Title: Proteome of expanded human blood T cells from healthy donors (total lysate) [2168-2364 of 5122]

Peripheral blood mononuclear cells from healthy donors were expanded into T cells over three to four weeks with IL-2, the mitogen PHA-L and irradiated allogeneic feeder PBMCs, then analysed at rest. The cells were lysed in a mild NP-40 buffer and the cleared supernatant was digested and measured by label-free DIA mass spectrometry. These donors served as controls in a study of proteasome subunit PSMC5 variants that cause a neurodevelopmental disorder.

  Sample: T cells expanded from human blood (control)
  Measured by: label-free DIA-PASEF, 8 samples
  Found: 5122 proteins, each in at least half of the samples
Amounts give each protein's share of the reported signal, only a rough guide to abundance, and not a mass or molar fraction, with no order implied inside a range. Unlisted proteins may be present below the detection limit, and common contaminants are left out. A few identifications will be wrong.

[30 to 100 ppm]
symbol	name
AAAS	Aladin
ACSL1	Long-chain-fatty-acid--CoA ligase 1
ADI1	Acireductone dioxygenase
ADO	2-aminoethanethiol dioxygenase
ADPGK	ADP-dependent glucokinase
AGO2	Protein argonaute-2
ALG1	Chitobiosyldiphosphodolichol beta-mannosyltransferase
AP1G2	AP-1 complex subunit gamma-like 2
AP2A2	AP-2 complex subunit alpha-2
AP3M1	AP-3 complex subunit mu-1
APAF1	Apoptotic protease-activating factor 1
APOA1	Apolipoprotein A-I
ARHGEF7	Rho guanine nucleotide exchange factor 7
ARL2BP	ADP-ribosylation factor-like protein 2-binding protein
ARL6IP4	ADP-ribosylation factor-like protein 6-interacting protein 4
ARL8A	ADP-ribosylation factor-like protein 8A
ARMC8	Armadillo repeat-containing protein 8
ARSA	Arylsulfatase A
ASCC3	Activating signal cointegrator 1 complex subunit 3
ASH2L	Set1/Ash2 histone methyltransferase complex subunit ASH2
ASL	Argininosuccinate lyase
BABAM2	BRISC and BRCA1-A complex member 2
BCKDHA	2-oxoisovalerate dehydrogenase subunit alpha, mitochondrial
BCL7C	B-cell CLL/lymphoma 7 protein family member C
BRD4	Bromodomain-containing protein 4
BTF3	Transcription factor BTF3
CASP4	Caspase-4
CASP7	Caspase-7
CBL	E3 ubiquitin-protein ligase CBL
CCDC9	Coiled-coil domain-containing protein 9
CD58	Lymphocyte function-associated antigen 3
CD9	CD9 antigen
CERS2	Ceramide synthase 2
CGGBP1	CGG triplet repeat-binding protein 1
CLIP1	CAP-Gly domain-containing linker protein 1
CLNS1A	Methylosome subunit pICln
CLPB	Mitochondrial disaggregase
CLPTM1	Putative lipid scramblase CLPTM1
CLPX	ATP-dependent clpX-like chaperone, mitochondrial
CUL5	Cullin-5
CYBA	Cytochrome b-245 light chain
DCTPP1	dCTP pyrophosphatase 1
DDAH2	Putative hydrolase DDAH2
DGLUCY	D-glutamate cyclase, mitochondrial
DHX36	ATP-dependent DNA/RNA helicase DHX36
DNAJC17	DnaJ homolog subfamily C member 17
DRAP1	Dr1-associated corepressor
DTX3L	E3 ubiquitin-protein ligase DTX3L
ECPAS	Proteasome adapter and scaffold protein ECM29
EEFSEC	Selenocysteine-specific elongation factor
EIF2B2	Translation initiation factor eIF2B subunit beta
EIF2B4	Translation initiation factor eIF2B subunit delta
EIF3M	Eukaryotic translation initiation factor 3 subunit M
EMC2	ER membrane protein complex subunit 2
EPB41	Protein 4.1
EXOC1	Exocyst complex component 1
EXOC2	Exocyst complex component 2
EXOC4	Exocyst complex component 4
EXOC7	Exocyst complex component 7
EXOSC10	Exosome complex component 10
FKBP2	Peptidyl-prolyl cis-trans isomerase FKBP2
FOXK1	Forkhead box protein K1
FSCN1	Fascin
GABPA	GA-binding protein alpha chain
GCDH	Glutaryl-CoA dehydrogenase, mitochondrial
GK	Glycerol kinase
GMFB	Glia maturation factor beta
GNE	Bifunctional UDP-N-acetylglucosamine 2-epimerase/N-acetylmannosamine kinase
GNL1	Guanine nucleotide-binding protein-like 1
GPR171	G-protein coupled receptor 171
GTF2F2	General transcription factor IIF subunit 2
GYS1	Glycogen [starch] synthase, muscle
GZMM	Granzyme M
HBS1L	HBS1-like protein
HDHD5	Haloacid dehalogenase-like hydrolase domain-containing 5
HGS	Hepatocyte growth factor-regulated tyrosine kinase substrate
HIBCH	3-hydroxyisobutyryl-CoA hydrolase, mitochondrial
HK2	Hexokinase-2
HMBS	Porphobilinogen deaminase
HMGCL	Hydroxymethylglutaryl-CoA lyase, mitochondrial
HMGCS1	Hydroxymethylglutaryl-CoA synthase, cytoplasmic
HMGN1	Non-histone chromosomal protein HMG-14
HSPA14	Heat shock 70 kDa protein 14
IFI35	Interferon-induced 35 kDa protein
IGHG1	Immunoglobulin heavy constant gamma 1
INTS11	Integrator complex subunit 11
INTS7	Integrator complex subunit 7
IPO4	Importin-4
IRAK4	Interleukin-1 receptor-associated kinase 4
IRGQ	Immunity-related GTPase family Q protein
ISYNA1	Inositol-3-phosphate synthase 1
ITGA2	Integrin alpha-2
ITSN2	Intersectin-2
KGD4	Alpha-ketoglutarate dehydrogenase component 4
LARP7	La-related protein 7
LGALS3BP	Galectin-3-binding protein
LNPK	Endoplasmic reticulum junction formation protein lunapark
MAGED2	Melanoma-associated antigen D2
MAP1S	Microtubule-associated protein 1S
MAPRE2	Microtubule-associated protein RP/EB family member 2
MARK2	Serine/threonine-protein kinase MARK2
MBD2	Methyl-CpG-binding domain protein 2
MECP2	Methyl-CpG-binding protein 2
MPI	Mannose-6-phosphate isomerase
MRPL41	Large ribosomal subunit protein mL41
MRPL58	Large ribosomal subunit protein mL62
MRPS15	Small ribosomal subunit protein uS15m
MRPS30	Large ribosomal subunit protein mL65
NAPG	Gamma-soluble NSF attachment protein
NBAS	NBAS subunit of NRZ tethering complex
NBN	Nibrin
NDUFA7	NADH dehydrogenase [ubiquinone] 1 alpha subcomplex subunit 7
NDUFAF3	NADH dehydrogenase [ubiquinone] 1 alpha subcomplex assembly factor 3
NFYC	Nuclear transcription factor Y subunit gamma
NIT1	Deaminated glutathione amidase
NOLC1	Nucleolar and coiled-body phosphoprotein 1
NUDT16	U8 snoRNA-decapping enzyme
NUP88	Nuclear pore complex protein Nup88
PAIP1	Polyadenylate-binding protein-interacting protein 1
PAPOLA	Poly(A) polymerase alpha
PARP9	Protein mono-ADP-ribosyltransferase PARP9
PDXP	Chronophin
PECAM1	Platelet endothelial cell adhesion molecule
PF4/PF4V1	Platelet factor 4
PIP4K2C	Phosphatidylinositol 5-phosphate 4-kinase type-2 gamma
PITHD1	PITH domain-containing protein 1
PLIN2	Perilipin-2
PLSCR3	Phospholipid scramblase 3
POLR2C	DNA-directed RNA polymerase II subunit RPB3
PPP1R2	Protein phosphatase inhibitor 2
PPP4R3A	Serine/threonine-protein phosphatase 4 regulatory subunit 3A
PPP6R3	Serine/threonine-protein phosphatase 6 regulatory subunit 3
PTGES2	Prostaglandin E synthase 2
PTPN2	Tyrosine-protein phosphatase non-receptor type 2
PTRHD1	Putative peptidyl-tRNA hydrolase PTRHD1
PUS1	Pseudouridylate synthase 1 homolog
RAB33A	Ras-related protein Rab-33A
RABL3	Rab-like protein 3
RBBP5	Retinoblastoma-binding protein 5
RDH10	Retinol dehydrogenase 10
RETSAT	All-trans-retinol 13,14-reductase
RFTN1	Raftlin
RHOF	Rho-related GTP-binding protein RhoF
RIPOR2	Rho family-interacting cell polarization regulator 2
RPF2	Ribosome production factor 2 homolog
RPS6KA1	Ribosomal protein S6 kinase alpha-1
RRP9	U3 small nucleolar RNA-interacting protein 2
RUSF1	RUS family member 1
RWDD1	RWD domain-containing protein 1
S100A8	Protein S100-A8
SAMD9	Sterile alpha motif domain-containing protein 9
SAMM50	Sorting and assembly machinery component 50 homolog
SATB1	DNA-binding protein SATB1
SCRIB	Protein scribble homolog
SEC24A	Protein transport protein Sec24A
SEC24D	Protein transport protein Sec24D
SEC62	Translocation protein SEC62
SEMA4D	Semaphorin-4D
SFXN3	Sideroflexin-3
SLC29A1	Equilibrative nucleoside transporter 1
SLTM	SAFB-like transcription modulator
SMARCB1	SWI/SNF-related matrix-associated actin-dependent regulator of chromatin subfamily B member 1
SRGAP2	SLIT-ROBO Rho GTPase-activating protein 2
SRP19	Signal recognition particle 19 kDa protein
STRIP1	Striatin-interacting protein 1
STX11	Syntaxin-11
SYMPK	Symplekin
SYNE2	Nesprin-2
TAF15	TATA-binding protein-associated factor 2N
TBCE	Tubulin-specific chaperone E
TCIRG1	V-type proton ATPase 116 kDa subunit a 3
TMEM126A	Transmembrane protein 126A
TMSB10	Thymosin beta-10
TMUB1	Transmembrane and ubiquitin-like domain-containing protein 1
TNFRSF18	Tumor necrosis factor receptor superfamily member 18
TOP2A	DNA topoisomerase 2-alpha
TRAM1	Translocating chain-associated membrane protein 1
TRMT10C	tRNA methyltransferase 10 homolog C
TSFM	Elongation factor Ts, mitochondrial
TUBGCP2	Gamma-tubulin complex component 2
UBA5	Ubiquitin-like modifier-activating enzyme 5
UBE2O	(E3-independent) E2 ubiquitin-conjugating enzyme
UBQLN4	Ubiquilin-4
UBTF	Nucleolar transcription factor 1
UBXN4	UBX domain-containing protein 4
UHRF1	E3 ubiquitin-protein ligase UHRF1
UROD	Uroporphyrinogen decarboxylase
USP10	Ubiquitin carboxyl-terminal hydrolase 10
WDFY1	WD repeat and FYVE domain-containing protein 1
WDR12	Ribosome biogenesis protein WDR12
WDR18	WD repeat-containing protein 18
WDR37	WD repeat-containing protein 37
WDR77	Methylosome protein WDR77
XAB2	Pre-mRNA-splicing factor SYF1
YTHDC1	YTH domain-containing protein 1
ZFR	Zinc finger RNA-binding protein
ZNF622	Cytoplasmic 60S subunit biogenesis factor ZNF622